**Polar metabolites in human HCT-116 colorectal cancer cells under near-anoxia (0.1% O2) versus normoxia**

HCT-116 human colorectal carcinoma cells were cultured in serum-containing medium and held for 48 hours either at atmospheric oxygen or at 0.1% oxygen, a condition the study calls anoxia. The polar phase of a methanol extract was profiled by reversed-phase LC-MS in positive ion mode. Without oxygen, the respiratory chain cannot reoxidize NADH, so cells depend on glycolysis and face changes in redox balance.

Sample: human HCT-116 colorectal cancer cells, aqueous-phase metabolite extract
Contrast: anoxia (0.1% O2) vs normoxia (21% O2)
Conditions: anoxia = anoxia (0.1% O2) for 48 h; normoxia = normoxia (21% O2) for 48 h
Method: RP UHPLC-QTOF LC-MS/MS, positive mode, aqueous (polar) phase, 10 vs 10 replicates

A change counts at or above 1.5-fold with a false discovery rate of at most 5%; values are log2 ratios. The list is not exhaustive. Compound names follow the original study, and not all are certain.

Of 201 compounds compared, 21 were higher and 24 lower in “anoxia” than in “normoxia”.

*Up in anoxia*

| Molecule | Log2 fold change | Same direction in |
| --- | --- | --- |
| 5'-Methylthioadenosine | +4.0 | 10/10 |
| Glycerophosphocholine | +3.2 | 10/10 |
| NADH | +2.4 | 9/9 |
| N-Acetylphenylalanine | +2.3 | 10/10 |
| Aspartylphenylalanine | +2.1 | 10/10 |
| Proline | +1.4 | 10/10 |
| Deoxycytidine | +1.1 | 10/10 |
| Nicotinamide | +1.1 | 9/9 |
| Hypoxanthine | +1.1 | 10/10 |
| Pipecolic acid | +1.0 | 10/10 |
| Octopamine | +0.9 | 10/10 |
| Acetylcarnitine | +0.9 | 10/10 |
| 3-Hexenedioic acid | +0.9 | 10/10 |
| Riboflavin | +0.9 | 10/10 |
| Xanthosine | +0.9 | 10/10 |
| Trimethylamine | +0.9 | 10/10 |
| 2-Aminooctanoic acid | +0.7 | 10/10 |
| Glycine | +0.7 | 10/10 |
| Pyridoxine | +0.6 | 8/8 |
| Quinaldic acid | +0.6 | 10/10 |
| Adenine | +0.6 | 10/10 |

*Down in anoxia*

| Name | Log2 fold change | Same direction in |
| --- | --- | --- |
| 2,3-Diaminopropionic acid | -3.0 | 10/10 |
| Sepiapterin | -2.7 | 7/7 |
| Glutathione | -2.5 | 10/10 |
| gamma-Glutamylcysteine | -2.5 | 10/10 |
| Sphinganine | -2.4 | 8/8 |
| Indoleacetic acid | -2.3 | 10/10 |
| Phenylacetaldehyde | -2.0 | 7/7 |
| Aminoadipic acid | -1.9 | 9/9 |
| Indolelactic acid | -1.2 | 9/9 |
| Pyridoxal | -1.1 | 9/9 |
| Inosine | -1.1 | 6/6 |
| Spermine | -1.1 | 9/10 |
| Phosphocreatine | -1.1 | 6/6 |
| N-Methyl-D-aspartic acid | -1.1 | 10/10 |
| N-Acetylputrescine | -1.0 | 9/9 |
| 3-Hydroxyanthranilic acid | -0.9 | 8/8 |
| FMN | -0.9 | 10/10 |
| Creatinine | -0.8 | 10/10 |
| Creatine | -0.8 | 10/10 |
| 2,4-Diaminobutyric acid | -0.7 | 10/10 |
| NMN | -0.7 | 9/9 |
| Homocysteine | -0.6 | 10/10 |
| 2-Amino-3-phosphonopropionic acid | -0.6 | 8/8 |
| Gluconolactone | -0.6 | 9/9 |

NADH was about fivefold higher under near-anoxia, as expected when oxygen is unavailable as the terminal electron acceptor. 5'-Methylthioadenosine rose most, about sixteenfold, and glycerophosphocholine about ninefold, while glutathione and gamma-glutamylcysteine fell more than fivefold, suggesting a depleted glutathione pool. Metabolite names come from library matching and some are tentative.